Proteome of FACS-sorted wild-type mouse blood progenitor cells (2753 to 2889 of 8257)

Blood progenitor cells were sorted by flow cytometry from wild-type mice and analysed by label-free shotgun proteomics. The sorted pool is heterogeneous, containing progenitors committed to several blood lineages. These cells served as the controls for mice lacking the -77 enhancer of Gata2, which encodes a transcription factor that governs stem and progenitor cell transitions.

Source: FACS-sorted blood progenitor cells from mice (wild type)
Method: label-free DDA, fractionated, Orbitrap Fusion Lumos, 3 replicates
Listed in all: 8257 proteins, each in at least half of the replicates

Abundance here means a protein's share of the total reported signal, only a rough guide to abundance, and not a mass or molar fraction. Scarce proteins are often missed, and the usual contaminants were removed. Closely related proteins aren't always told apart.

{"gene": "Cdca8", "accession": "Q8BHX3", "protein_name": "Borealin", "amount (ppm)": 43}
{"gene": "Czib", "accession": "Q8BHG2", "protein_name": "CXXC motif containing zinc binding protein", "amount (ppm)": 43}
{"gene": "Acbd3", "accession": "Q8BMP6", "protein_name": "Golgi resident protein GCP60", "amount (ppm)": 43}
{"gene": "Atxn2", "accession": "O70305", "protein_name": "Ataxin-2", "amount (ppm)": 43}
{"gene": "Ppil4", "accession": "Q9CXG3", "protein_name": "Peptidyl-prolyl cis-trans isomerase-like 4", "amount (ppm)": 43}
{"gene": "Bpnt1", "accession": "Q9Z0S1", "protein_name": "3'(2'),5'-bisphosphate nucleotidase 1", "amount (ppm)": 43}
{"gene": "Sec61g", "accession": "P60060", "protein_name": "Protein transport protein Sec61 subunit gamma", "amount (ppm)": 43}
{"gene": "Rnaseh2c", "accession": "Q9CQ18", "protein_name": "Ribonuclease H2 subunit C", "amount (ppm)": 43}
{"gene": "Rab32", "accession": "Q9CZE3", "protein_name": "Ras-related protein Rab-32", "amount (ppm)": 43}
{"gene": "Bag2", "accession": "Q91YN9", "protein_name": "BAG family molecular chaperone regulator 2", "amount (ppm)": 43}
{"gene": "Ndufv3", "accession": "Q3U422", "protein_name": "NADH:ubiquinone oxidoreductase core subunit V3", "amount (ppm)": 43}
{"gene": "Ptpre", "accession": "P49446", "protein_name": "Receptor-type tyrosine-protein phosphatase epsilon", "amount (ppm)": 43}
{"gene": "Rpe", "accession": "Q8VEE0", "protein_name": "Ribulose-phosphate 3-epimerase", "amount (ppm)": 43}
{"gene": "Ranbp9", "accession": "P69566", "protein_name": "Ran-binding protein 9", "amount (ppm)": 43}
{"gene": "Ccdc93", "accession": "Q7TQK5", "protein_name": "Coiled-coil domain-containing protein 93", "amount (ppm)": 42}
{"gene": "Unc13d", "accession": "B2RUP2", "protein_name": "Protein unc-13 homolog D", "amount (ppm)": 42}
{"gene": "Cmtr1", "accession": "Q9DBC3", "protein_name": "Cap-specific mRNA (nucleoside-2'-O-)-methyltransferase 1", "amount (ppm)": 42}
{"gene": "Cd2ap", "accession": "Q9JLQ0", "protein_name": "CD2-associated protein", "amount (ppm)": 42}
{"gene": "Eif2ak4", "accession": "Q9QZ05", "protein_name": "eIF-2-alpha kinase GCN2", "amount (ppm)": 42}
{"gene": "Exoc7", "accession": "O35250", "protein_name": "Exocyst complex component 7", "amount (ppm)": 42}
{"gene": "Rpl7l1", "accession": "Q9D8M4", "protein_name": "Large ribosomal subunit protein uL30-like 1", "amount (ppm)": 42}
{"gene": "Irak4", "accession": "Q8R4K2", "protein_name": "Interleukin-1 receptor-associated kinase 4", "amount (ppm)": 42}
{"gene": "Rngtt", "accession": "O55236", "protein_name": "mRNA-capping enzyme", "amount (ppm)": 42}
{"gene": "Rab35", "accession": "Q6PHN9", "protein_name": "Ras-related protein Rab-35", "amount (ppm)": 42}
{"gene": "Elp4", "accession": "Q9ER73", "protein_name": "Elongator complex protein 4", "amount (ppm)": 42}
{"gene": "Ufc1", "accession": "Q9CR09", "protein_name": "Ubiquitin-fold modifier-conjugating enzyme 1", "amount (ppm)": 42}
{"gene": "Znf598", "accession": "Q80YR4", "protein_name": "E3 ubiquitin-protein ligase ZNF598", "amount (ppm)": 42}
{"gene": "Golga5", "accession": "Q9QYE6", "protein_name": "Golgin subfamily A member 5", "amount (ppm)": 42}
{"gene": "Grn", "accession": "P28798", "protein_name": "Progranulin", "amount (ppm)": 42}
{"gene": "Strn3", "accession": "Q9ERG2", "protein_name": "Striatin-3", "amount (ppm)": 42}
{"gene": "Pik3ap1", "accession": "Q9EQ32", "protein_name": "Phosphoinositide 3-kinase adapter protein 1", "amount (ppm)": 42}
{"gene": "Traf3ip3", "accession": "Q8C0G2", "protein_name": "TRAF3-interacting JNK-activating modulator", "amount (ppm)": 42}
{"gene": "Synrg", "accession": "Q5SV85", "protein_name": "Synergin gamma", "amount (ppm)": 42}
{"gene": "Abcf3", "accession": "Q8K268", "protein_name": "ATP-binding cassette sub-family F member 3", "amount (ppm)": 42}
{"gene": "Arf5", "accession": "P84084", "protein_name": "ADP-ribosylation factor 5", "amount (ppm)": 42}
{"gene": "Ube2z", "accession": "Q3UE37", "protein_name": "Ubiquitin-conjugating enzyme E2 Z", "amount (ppm)": 42}
{"gene": "Helb", "accession": "Q6NVF4", "protein_name": "DNA helicase B", "amount (ppm)": 42}
{"gene": "Myef2", "accession": "Q8C854", "protein_name": "Myelin expression factor 2", "amount (ppm)": 42}
{"gene": "Brd7", "accession": "O88665", "protein_name": "Bromodomain-containing protein 7", "amount (ppm)": 42}
{"gene": "Acap2", "accession": "Q6ZQK5", "protein_name": "Arf-GAP with coiled-coil, ANK repeat and PH domain-containing protein 2", "amount (ppm)": 42}
{"gene": "Pank4", "accession": "Q80YV4", "protein_name": "4'-phosphopantetheine phosphatase", "amount (ppm)": 42}
{"gene": "Phf14", "accession": "Q9D4H9", "protein_name": "PHD finger protein 14", "amount (ppm)": 42}
{"gene": "Hmgn1", "accession": "P18608", "protein_name": "Non-histone chromosomal protein HMG-14", "amount (ppm)": 42}
{"gene": "Ltn1", "accession": "Q6A009", "protein_name": "E3 ubiquitin-protein ligase listerin", "amount (ppm)": 42}
{"gene": "Gpatch8", "accession": "A2A6A1", "protein_name": "G patch domain-containing protein 8", "amount (ppm)": 42}
{"gene": "Vma22", "accession": "Q8VE99", "protein_name": "Vacuolar ATPase assembly protein VMA22", "amount (ppm)": 42}
{"gene": "Tacc3", "accession": "Q9JJ11", "protein_name": "Transforming acidic coiled-coil-containing protein 3", "amount (ppm)": 42}
{"gene": "Fryl", "accession": "F8VQ05", "protein_name": "FRY like transcription coactivator", "amount (ppm)": 42}
{"gene": "Hexb", "accession": "P20060", "protein_name": "Beta-hexosaminidase subunit beta", "amount (ppm)": 42}
{"gene": "Gsk3b", "accession": "Q9WV60", "protein_name": "Glycogen synthase kinase-3 beta", "amount (ppm)": 42}
{"gene": "Nosip", "accession": "Q9D6T0", "protein_name": "Nitric oxide synthase-interacting protein", "amount (ppm)": 42}
{"gene": "Jmjd1c", "accession": "Q69ZK6", "protein_name": "Probable JmjC domain-containing histone demethylation protein 2C", "amount (ppm)": 42}
{"gene": "Armc1", "accession": "Q9D7A8", "protein_name": "Armadillo repeat-containing protein 1", "amount (ppm)": 41}
{"gene": "Mrpl2", "accession": "Q9D773", "protein_name": "Large ribosomal subunit protein uL2m", "amount (ppm)": 41}
{"gene": "Abr", "accession": "Q5SSL4", "protein_name": "Active breakpoint cluster region-related protein", "amount (ppm)": 41}
{"gene": "Usp34", "accession": "Q6ZQ93", "protein_name": "Ubiquitin carboxyl-terminal hydrolase 34", "amount (ppm)": 41}
{"gene": "Sptlc2", "accession": "P97363", "protein_name": "Serine palmitoyltransferase 2", "amount (ppm)": 41}
{"gene": "Polr2d", "accession": "Q9D7M8", "protein_name": "DNA-directed RNA polymerase II subunit RPB4", "amount (ppm)": 41}
{"gene": "Prune1", "accession": "Q8BIW1", "protein_name": "Exopolyphosphatase PRUNE1", "amount (ppm)": 41}
{"gene": "Abitram", "accession": "Q80ZQ9", "protein_name": "Protein Abitram", "amount (ppm)": 41}
{"gene": "Ap3s1", "accession": "Q9DCR2", "protein_name": "AP-3 complex subunit sigma-1", "amount (ppm)": 41}
{"gene": "Leo1", "accession": "Q5XJE5", "protein_name": "RNA polymerase-associated protein LEO1", "amount (ppm)": 41}
{"gene": "Keap1", "accession": "Q9Z2X8", "protein_name": "Kelch-like ECH-associated protein 1", "amount (ppm)": 41}
{"gene": "Gphn", "accession": "Q8BUV3", "protein_name": "Gephyrin", "amount (ppm)": 41}
{"gene": "Depdc5", "accession": "P61460", "protein_name": "GATOR1 complex protein DEPDC5", "amount (ppm)": 41}
{"gene": "Preb", "accession": "Q9WUQ2", "protein_name": "Guanine nucleotide-exchange factor SEC12", "amount (ppm)": 41}
{"gene": "Drap1", "accession": "Q9D6N5", "protein_name": "Dr1-associated corepressor", "amount (ppm)": 41}
{"gene": "Spen", "accession": "Q62504", "protein_name": "Msx2-interacting protein", "amount (ppm)": 41}
{"gene": "Blvrb", "accession": "Q923D2", "protein_name": "Flavin reductase (NADPH)", "amount (ppm)": 41}
{"gene": "Tcf3", "accession": "E9PVV2", "protein_name": "Transcription factor E2-alpha", "amount (ppm)": 41}
{"gene": "Cyfip1", "accession": "Q7TMB8", "protein_name": "Cytoplasmic FMR1-interacting protein 1", "amount (ppm)": 41}
{"gene": "Rtf2", "accession": "Q99K95", "protein_name": "Replication termination factor 2", "amount (ppm)": 41}
{"gene": "Man2c1", "accession": "Q91W89", "protein_name": "Alpha-mannosidase 2C1", "amount (ppm)": 41}
{"gene": "Dph5", "accession": "Q9CWQ0", "protein_name": "Diphthine methyl ester synthase", "amount (ppm)": 41}
{"gene": "Ptpn23", "accession": "Q6PB44", "protein_name": "Tyrosine-protein phosphatase non-receptor type 23", "amount (ppm)": 41}
{"gene": "Hpcal1", "accession": "P62748", "protein_name": "Hippocalcin-like protein 1", "amount (ppm)": 41}
{"gene": "Psd4", "accession": "Q8BLR5", "protein_name": "PH and SEC7 domain-containing protein 4", "amount (ppm)": 41}
{"gene": "Lztfl1", "accession": "Q9JHQ5", "protein_name": "Leucine zipper transcription factor-like protein 1", "amount (ppm)": 41}
{"gene": "Fxr2", "accession": "Q9WVR4", "protein_name": "RNA-binding protein FXR2", "amount (ppm)": 41}
{"gene": "Ubl5", "accession": "Q9EPV8", "protein_name": "Ubiquitin-like protein 5", "amount (ppm)": 41}
{"gene": "Sel1l", "accession": "Q9Z2G6", "protein_name": "Protein sel-1 homolog 1", "amount (ppm)": 41}
{"gene": "Bicd2", "accession": "Q921C5", "protein_name": "Protein bicaudal D homolog 2", "amount (ppm)": 41}
{"gene": "Tfdp1", "accession": "Q08639", "protein_name": "Transcription factor Dp-1", "amount (ppm)": 41}
{"gene": "Ndufb6", "accession": "Q3UIU2", "protein_name": "NADH dehydrogenase [ubiquinone] 1 beta subcomplex subunit 6", "amount (ppm)": 41}
{"gene": "Gclc", "accession": "P97494", "protein_name": "Glutamate--cysteine ligase catalytic subunit", "amount (ppm)": 41}
{"gene": "Rbm5", "accession": "Q91YE7", "protein_name": "RNA-binding protein 5", "amount (ppm)": 41}
{"gene": "Map7d1", "accession": "A8Y5P4", "protein_name": "MAP7 domain containing 1", "amount (ppm)": 41}
{"gene": "Orc4", "accession": "O88708", "protein_name": "Origin recognition complex subunit 4", "amount (ppm)": 40}
{"gene": "Coq6", "accession": "Q8R1S0", "protein_name": "Ubiquinone biosynthesis monooxygenase COQ6, mitochondrial", "amount (ppm)": 40}
{"gene": "Dimt1", "accession": "Q9D0D4", "protein_name": "Dimethyladenosine transferase", "amount (ppm)": 40}
{"gene": "Vps53", "accession": "Q8CCB4", "protein_name": "Vacuolar protein sorting-associated protein 53 homolog", "amount (ppm)": 40}
{"gene": "Niban1", "accession": "Q3UW53", "protein_name": "Protein Niban 1", "amount (ppm)": 40}
{"gene": "Git1", "accession": "Q68FF6", "protein_name": "ARF GTPase-activating protein GIT1", "amount (ppm)": 40}
{"gene": "Rbbp9", "accession": "O88851", "protein_name": "Serine hydrolase RBBP9", "amount (ppm)": 40}
{"gene": "Znf512", "accession": "Q69Z99", "protein_name": "Zinc finger protein 512", "amount (ppm)": 40}
{"gene": "Scyl2", "accession": "Q8CFE4", "protein_name": "SCY1-like protein 2", "amount (ppm)": 40}
{"gene": "Kri1", "accession": "Q8VDQ9", "protein_name": "Protein KRI1 homolog", "amount (ppm)": 40}
{"gene": "Gcat", "accession": "O88986", "protein_name": "2-amino-3-ketobutyrate coenzyme A ligase, mitochondrial", "amount (ppm)": 40}
{"gene": "Pnpo", "accession": "Q91XF0", "protein_name": "Pyridoxine-5'-phosphate oxidase", "amount (ppm)": 40}
{"gene": "Sorl1", "accession": "O88307", "protein_name": "Sortilin-related receptor", "amount (ppm)": 40}
{"gene": "Ccnb1", "accession": "P24860", "protein_name": "G2/mitotic-specific cyclin-B1", "amount (ppm)": 40}
{"gene": "Tbc1d13", "accession": "Q8R3D1", "protein_name": "TBC1 domain family member 13", "amount (ppm)": 40}
{"gene": "Tle3", "accession": "Q08122", "protein_name": "Transducin-like enhancer protein 3", "amount (ppm)": 40}
{"gene": "Dnaja3", "accession": "Q99M87", "protein_name": "DnaJ homolog subfamily A member 3, mitochondrial", "amount (ppm)": 40}
{"gene": "Tdp1", "accession": "Q8BJ37", "protein_name": "Tyrosyl-DNA phosphodiesterase 1", "amount (ppm)": 40}
{"gene": "Ppm1a", "accession": "P49443", "protein_name": "Protein phosphatase 1A", "amount (ppm)": 40}
{"gene": "Gatd1", "accession": "Q8BFQ8", "protein_name": "Glutamine amidotransferase-like class 1 domain-containing protein 1", "amount (ppm)": 40}
{"gene": "Sirpa", "accession": "P97797", "protein_name": "Tyrosine-protein phosphatase non-receptor type substrate 1", "amount (ppm)": 40}
{"gene": "Nol9", "accession": "Q3TZX8", "protein_name": "Polynucleotide 5'-hydroxyl-kinase NOL9", "amount (ppm)": 40}
{"gene": "Septin1", "accession": "P42209", "protein_name": "Septin-1", "amount (ppm)": 40}
{"gene": "Exosc1", "accession": "Q9DAA6", "protein_name": "Exosome complex component CSL4", "amount (ppm)": 40}
{"gene": "Rabl6", "accession": "Q5U3K5", "protein_name": "Rab-like protein 6", "amount (ppm)": 40}
{"gene": "Mrps34", "accession": "Q9JIK9", "protein_name": "Small ribosomal subunit protein mS34", "amount (ppm)": 40}
{"gene": "Prkaa1", "accession": "Q5EG47", "protein_name": "5'-AMP-activated protein kinase catalytic subunit alpha-1", "amount (ppm)": 40}
{"gene": "Mrps25", "accession": "Q9D125", "protein_name": "Small ribosomal subunit protein mS25", "amount (ppm)": 40}
{"gene": "Tox4", "accession": "Q8BU11", "protein_name": "TOX high mobility group box family member 4", "amount (ppm)": 40}
{"gene": "Pqbp1", "accession": "Q91VJ5", "protein_name": "Polyglutamine-binding protein 1", "amount (ppm)": 40}
{"gene": "Cct6b", "accession": "Q61390", "protein_name": "T-complex protein 1 subunit zeta-2", "amount (ppm)": 40}
{"gene": "Ints2", "accession": "Q80UK8", "protein_name": "Integrator complex subunit 2", "amount (ppm)": 40}
{"gene": "Gtf3c5", "accession": "Q8R2T8", "protein_name": "General transcription factor 3C polypeptide 5", "amount (ppm)": 40}
{"gene": "Hp", "accession": "Q61646", "protein_name": "Haptoglobin", "amount (ppm)": 40}
{"gene": "Ciao1", "accession": "Q99KN2", "protein_name": "Probable cytosolic iron-sulfur protein assembly protein CIAO1", "amount (ppm)": 40}
{"gene": "Kif23", "accession": "E9Q5G3", "protein_name": "Kinesin-like protein KIF23", "amount (ppm)": 40}
{"gene": "Vps11", "accession": "Q91W86", "protein_name": "Vacuolar protein sorting-associated protein 11 homolog", "amount (ppm)": 40}
{"gene": "Med17", "accession": "Q8VCD5", "protein_name": "Mediator of RNA polymerase II transcription subunit 17", "amount (ppm)": 40}
{"gene": "Ints12", "accession": "Q9D168", "protein_name": "Integrator complex subunit 12", "amount (ppm)": 40}
{"gene": "Arfgef2", "accession": "A2A5R2", "protein_name": "Brefeldin A-inhibited guanine nucleotide-exchange protein 2", "amount (ppm)": 40}
{"gene": "Mrps16", "accession": "Q9CPX7", "protein_name": "Small ribosomal subunit protein bS16m", "amount (ppm)": 40}
{"gene": "Mpi", "accession": "Q924M7", "protein_name": "Mannose-6-phosphate isomerase", "amount (ppm)": 40}
{"gene": "Stam2", "accession": "O88811", "protein_name": "Signal transducing adapter molecule 2", "amount (ppm)": 40}
{"gene": "Gnpnat1", "accession": "Q9JK38", "protein_name": "Glucosamine 6-phosphate N-acetyltransferase", "amount (ppm)": 40}
{"gene": "Acap1", "accession": "Q8K2H4", "protein_name": "Arf-GAP with coiled-coil, ANK repeat and PH domain-containing protein 1", "amount (ppm)": 40}
{"gene": "Scrn2", "accession": "Q8VCA8", "protein_name": "Secernin-2", "amount (ppm)": 40}
{"gene": "Nop53", "accession": "Q8BK35", "protein_name": "Ribosome biogenesis protein NOP53", "amount (ppm)": 40}
{"gene": "Lancl2", "accession": "Q9JJK2", "protein_name": "LanC-like protein 2", "amount (ppm)": 40}
{"gene": "Ndufb3", "accession": "Q9CQZ6", "protein_name": "NADH dehydrogenase [ubiquinone] 1 beta subcomplex subunit 3", "amount (ppm)": 39}
{"gene": "Mrpl45", "accession": "Q9D0Q7", "protein_name": "Large ribosomal subunit protein mL45", "amount (ppm)": 39}